# RSM7, Small ribosomal subunit protein uS7m in Saccharomyces cerevisiae

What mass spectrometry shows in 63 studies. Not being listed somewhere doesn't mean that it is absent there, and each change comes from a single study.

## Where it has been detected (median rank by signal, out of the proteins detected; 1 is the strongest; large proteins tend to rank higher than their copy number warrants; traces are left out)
• cultured cells  rank 1400 of 3700 (49 studies, middle half 1100 to 1800)
• colonies  rank 1400 of 2500 (1 study)
• meiotic cells  rank 1500 of 2600 (1 study)

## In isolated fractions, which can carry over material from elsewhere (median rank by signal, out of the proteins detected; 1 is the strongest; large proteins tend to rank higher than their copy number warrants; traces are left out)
• cultured cells, mitochondria  rank 240 of 2000 (6 studies, 150 to 310)
• cultured cells, vacuoles  rank 440 of 2100 (1 study)
• cultured cells, 3,000 g pellet  rank 830 of 3900 (1 study)
• cultured cells, 1,000 g pellet  rank 930 of 3900 (1 study)

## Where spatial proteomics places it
• mitochondrion  yeast cells

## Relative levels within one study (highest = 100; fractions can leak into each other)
• fractions of cultured cells: 3,000 g pellet 100, 1,000 g pellet 83, 6,000 g pellet 24

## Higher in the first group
• Saccharomyces cerevisiae cells | ethanol vs glucose as carbon source, wild type | 2.2× (n=4)

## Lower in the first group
• wild-type Saccharomyces cerevisiae cells grown in SCD medium | tunicamycin (4 h) vs untreated, in rpn4 deletion cells | 1.5× (n=4)
• Saccharomyces cerevisiae chemostat cultures at dilution rate 0.2 per hour | nitrogen limitation (C/N 30) vs carbon limitation | 1.7× (n=2)
• Saccharomyces cerevisiae chemostat cultures at dilution rate 0.2 per hour | nitrogen limitation (C/N 50) vs carbon limitation | 2.5× (n=2)
• Saccharomyces cerevisiae chemostat cultures at dilution rate 0.2 per hour | nitrogen limitation (C/N 115) vs carbon limitation | 2.7× (n=2)
• diploid SK1 budding yeast cells | 10 h vs 0 h in sporulation medium | 1.7× (n=3)
• mitochondria isolated from Saccharomyces cerevisiae YPH499 cells | 37 °C vs 23 °C in wild type | 1.9× (n=4)

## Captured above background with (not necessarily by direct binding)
• anti-HA pull-downs from Saccharomyces cerevisiae cell lysates | HA-PUB1 WT pull-down vs background control pull-down | 70× (n=5)
• anti-HA pull-downs from Saccharomyces cerevisiae cell lysates | HA-PUB1 mutant N pull-down vs background control pull-down | 3.6× (n=5)
• TAP pull-downs from Saccharomyces cerevisiae BY4741 cells grown in YPD | Prp43-TAP pull-down vs untagged control pull-down | quantified only in Prp43-TAP (n=4)
• anti-FLAG pull-downs from Saccharomyces cerevisiae cells | FLAG-tagged Jlp2 pull-down vs HA-tagged Jlp2 control | 11× (n=4)
• streptavidin pull-downs of desthiobiotin-labeled proteins from Saccharomyces cerevisiae cells | DestniID-Odc1 proximity labeling vs empty-vector control | 2.9× (n=3)
• anti-FLAG pull-downs from lysed mitochondria of Saccharomyces cerevisiae | Phb2-FLAG pull-down vs untagged wild-type control, LDS elution | 2.7× (n=3)

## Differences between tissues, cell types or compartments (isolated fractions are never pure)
• high-speed sedimentation fractions of cross-linked lysate of Saccharomyces cerevisiae cells expressing Myc-tagged Tpk3 | pellet vs supernatant fraction, unstressed | 2.7× higher (n=3)